## Fanconi anemia group I protein homolog (Fanci), Mus musculus

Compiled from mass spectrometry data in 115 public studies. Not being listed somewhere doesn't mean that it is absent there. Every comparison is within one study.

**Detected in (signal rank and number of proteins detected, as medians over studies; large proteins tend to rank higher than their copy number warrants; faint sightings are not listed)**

* B cells [no. 320 of 7500 (1 study)]
* B16-F10 cells [no. 930 of 7400 (1 study)]
* ML-1 cells [no. 1300 of 7000 (1 study)]
* spermatocytes [no. 1500 of 7000 (1 study)]
* femur [no. 1500 of 6200 (1 study)]
* N9 microglia [no. 1500 of 6300 (1 study)]
* calvaria [no. 1300 of 4600 (1 study)]
* forearm bone [no. 1600 of 6400 (1 study)]
* gastruloids [no. 1400 of 5000 (1 study)]
* MIN6 cells [no. 2000 of 8300 (1 study)]
* lymph node T cells [no. 1900 of 7000 (1 study)]
* activated splenocytes [no. 1600 of 5000 (1 study)]
* round spermatids [no. 1900 of 7000 (1 study)]
* MH22a cells [no. 1800 of 6300 (1 study)]
* pelvis [no. 1800 of 6100 (1 study)]
* somites [no. 2100 of 7500 (1 study)]
* testis [no. 2000 of 6200 (4 studies, 1800 to 4100)]
* anterior presomitic mesoderm [no. 2200 of 7500 (1 study)]
* embryo head [no. 2200 of 7400 (1 study)]
* embryonic stem cells [no. 1900 of 5000 (21 studies, middle half 1600 to 2400)]
* Th17 cells [no. 2100 of 6000 (1 study)]
* NSC-34 cells [no. 2100 of 6300 (1 study)]
* cytotoxic T cells [no. 2200 of 6600 (5 studies, 1800 to 3100)]
* mini-oocytes [no. 2100 of 6000 (1 study)]
* Th2 cells [no. 2300 of 7200 (2 studies, 1700 to 2900)]
* spinal cord neural stem cells [no. 2000 of 5400 (1 study)]
* embryo [no. 2100 of 5700 (1 study)]
* spermatogonia [no. 2200 of 5900 (2 studies, 1300 to 3100)]
* posterior presomitic mesoderm [no. 2500 of 7400 (1 study)]
* bone marrow-derived macrophages [no. 2600 of 7800 (3 studies, 1500 to 4400)]
* T cells [no. 2500 of 6800 (2 studies, 2000 to 3000)]
* full-grown oocytes [no. 2000 of 4200 (1 study)]
* pancreatic epithelial cells [no. 2300 of 5400 (1 study)]
* neocortex [no. 2200 of 5100 (1 study)]
* CD8+ T cells [no. 2600 of 6800 (7 studies, 960 to 4200)]
* spinal cord stem cell cultures [no. 2800 of 7700 (1 study)]
* head [no. 2600 of 5800 (1 study)]
* B16 cells [no. 2600 of 5600 (1 study)]
* activated CD4+ T cells [no. 2400 of 4800 (1 study)]
* AML cells [no. 2700 of 5600 (1 study)]
* bone marrow pro/pre-B cells [no. 2300 of 4200 (1 study)]
* Hepa 1-6 cells [no. 3300 of 7800 (1 study)]
* spinal cord macrophages [no. 3500 of 8400 (1 study)]
* LLC cells [no. 3000 of 5500 (1 study)]
* blood progenitor cells [no. 3600 of 8300 (1 study)]
* Ba/F3 cells [no. 3000 of 5300 (2 studies, 2300 to 3700)]
* mIMCD3 cells [no. 3100 of 5400 (1 study)]
* microglia [no. 3700 of 7400 (1 study)]
* CD4+ T cells [no. 3600 of 6600 (4 studies, 2200 to 4200)]
* spleen [no. 4100 of 8400 (4 studies, 1500 to 5800)]
* bone marrow inflammatory monocytes [no. 3700 of 6700 (1 study)]
* hepatoma cells [no. 4300 of 8600 (1 study)]
* IMG microglial cells [no. 4100 of 7700 (2 studies, 3600 to 4700)]
* NIH-3T3 cells [no. 3900 of 6800 (2 studies, 3700 to 4000)]
* bEnd.3 cells [no. 3600 of 5600 (1 study)]
* pluripotent stem cells [no. 4000 of 7000 (1 study)]
* activated B cells [no. 4300 of 7800 (2 studies, 3600 to 5000)]
* MutuDC cells [no. 4000 of 6400 (1 study)]
* primary myoblasts [no. 3900 of 6000 (1 study)]
* γδT17 cells [no. 4000 of 6100 (1 study)]
* embryonic fibroblasts [no. 4300 of 6700 (4 studies, 2700 to 4300)]
* cortical astrocytes [no. 4200 of 6500 (1 study)]
* CGR8 cells [no. 4100 of 6000 (1 study)]
* hematopoietic progenitor cells [no. 4400 of 6600 (1 study)]
* thymus [no. 5000 of 8000 (1 study)]
* colon epithelial cells [no. 5000 of 7700 (1 study)]
* striatum [no. 5100 of 7800 (1 study)]

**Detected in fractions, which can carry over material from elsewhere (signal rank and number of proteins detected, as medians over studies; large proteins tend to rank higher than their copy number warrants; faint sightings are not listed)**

* embryonic stem cells, nucleus [no. 440 of 4200 (1 study)]
* embryonic stem cells, chromatin [no. 540 of 3500 (3 studies, 410 to 620)]
* early differentiated embryonic stem cells, chromatin [no. 680 of 4200 (1 study)]
* epiblast stem cells, chromatin [no. 720 of 4000 (1 study)]
* embryonic stem cells, nuclear extract [no. 710 of 3800 (1 study)]
* stem cells, chromatin [no. 1300 of 4600 (1 study)]
* bone marrow, cytoplasm [no. 2000 of 7300 (1 study)]

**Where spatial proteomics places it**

* nuclear chromatin [E14TG2a cells]
* chromatin [E14TG2a cells]

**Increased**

* LPS and IL-4 (24 h) vs naive [CD19+ B cells sorted from lymph nodes of adult C57BL/6 mice]: 2.3x (n=3)
* anti-CD40 + IL-4 (40 h) vs naive [B cells purified from lymph nodes of adult C57BL/6 mice]: 32x (n=3)
* anti-IgM (40 h) vs naive [B cells purified from lymph nodes of adult C57BL/6 mice]: 34x (n=3)
* anti-IgM + anti-CD40 (40 h) vs naive [B cells purified from lymph nodes of adult C57BL/6 mice]: 26x (n=3)
* anti-IgM + anti-CD40 + IL-4 (40 h) vs naive [B cells purified from lymph nodes of adult C57BL/6 mice]: 35x (n=3)
* anti-IgM + IL-4 (40 h) vs naive [B cells purified from lymph nodes of adult C57BL/6 mice]: 34x (n=3)
* Candida albicans infection (5 days) vs PBS injection [flow-sorted bone marrow neutrophils of adult mice]: 2.9x (n=3)
* CD3/CD28 stimulation for 48 h vs not stimulated, Foxk1 knockout [CD8+ T cells from wild-type mice]: 12x (n=4)
* 2i + LIF medium vs serum + LIF medium [chromatin purified by SPACE from 46C mouse embryonic stem cells]: 1.7x (n=2)
* Rbm20 P635L knock-in vs wild type [NP-40 soluble fraction of left ventricles of 14-17 week old mice]: 1.7x (n=6)
* IL-4 vs untreated [cultured primary mouse mast cells]: 1.8x (n=4)
* IgE and IL-4 vs untreated [cultured primary mouse mast cells]: 2.5x (n=4)
* IL-4 and IL-33 vs untreated [cultured primary mouse mast cells]: 1.6x (n=4)

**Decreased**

* rapamycin vs no rapamycin, both with anti-IgM + anti-CD40 + IL-4 [primary B cells from mouse lymph nodes, activated in culture]: 2.2x (n=3)
* MYCi361 vs untreated, both activated [primary B cells from mouse lymph nodes]: 12x (n=3)
* TLR9 ligand added vs none, in wild-type B cells stimulated with anti-IgM and anti-CD40 [splenic CD23+ B cells from mice, purified and stimulated in vitro]: 1.4x (n=4)
* TLR9 ligand added vs none, in Rock1 knockout B cells stimulated with anti-IgM and anti-CD40 [splenic CD23+ B cells from mice, purified and stimulated in vitro]: 1.5x (n=4)
* Compound 27 Elovl1 inhibitor (5 days) vs vehicle [cytoplasmic fraction of bone marrow cells from INR leukemic mice co-cultured with bone marrow endothelial cells]: 1.8x (n=3)
* leukemia with heterozygous mutant IL7R vs control pro/pre-B cells [sorted CD45-intermediate B220-intermediate IgM-negative pro- and pre-B cell precursors from bone marrow of mice]: 1.7x (n=3)
* CD3/CD28 activation for 24 h vs non-stimulated, empty vector [primary CD4+ T cells from mice transduced with an empty vector]: 1.5x (n=4)
* CD3/CD28 activation for 48 h vs non-stimulated, empty vector [primary CD4+ T cells from mice transduced with an empty vector]: 1.9x (n=4)
* Ctu1 knockout vs control, both with 50 nM rapamycin [mouse EPP2 pancreatic cancer cells with doxycycline-induced Cas9]: 1.6x (n=5)
* Elp3 knockout vs control, both with 50 nM rapamycin [mouse EPP2 pancreatic cancer cells with doxycycline-induced Cas9]: 1.6x (n=5)
* 96 h vs 0 h [mouse embryonic stem cell-derived gastruloids]: 1.6x (n=3)
* 6-AN/Cys@ZIF-8 (24 h) vs untreated [mouse Hepa1-6 hepatoma cells]: 1.5x (n=4)
* Mycobacterium tuberculosis infection (MOI 5, 24 h) vs uninfected [J774.2 mouse macrophage cells]: 2x (n=3)
* CpG vs mock [MutuDC dendritic cell line from mouse]: 3.2x (n=3)
* LPS vs untreated, in ROSA control knockout cells [RAW264.7-Dox-Cas9 mouse macrophage cells with Cas9 induced by doxycycline]: 1.6x (n=3)
* 4 weeks vs 1 week of age [spleen of C57BL/6J mice]: 2.4x (n=10)
* pathogenic Th2 (TSLP + anti-GITR) vs classical Th2 polarisation, in HDAC1 knockout cells [in vitro polarised CD4+ T cells from spleen and lymph nodes of mice]: 1.4x (n=4)

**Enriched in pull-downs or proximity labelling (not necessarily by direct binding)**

* EdU pulse vs DMSO control, harvested immediately [streptavidin pull-downs of EdU-labelled DNA-bound proteins from murine polyomavirus-infected C57 mouse embryonic fibroblasts]: quantified only in Pulse EdU (n=5)

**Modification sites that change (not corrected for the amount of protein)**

* S554 and/or S555 and/or T558 phosphorylation (Q8K368): JAK2 V617F vs wild-type JAK2, both untreated [mouse Ba/F3 pro-B cells expressing JAK2]: quantified only in V617F untreated (n=4)
* S555 phosphorylation (Q8K368): cisplatin (5 µM, 4 h) vs untreated [mouse embryonic stem cells grown in SILAC medium]: 2.1x higher (n=6)
* S555 phosphorylation (Q8K368): etoposide (0.5 µM, 4 h) vs untreated [mouse embryonic stem cells grown in SILAC medium]: 2.1x higher (n=2)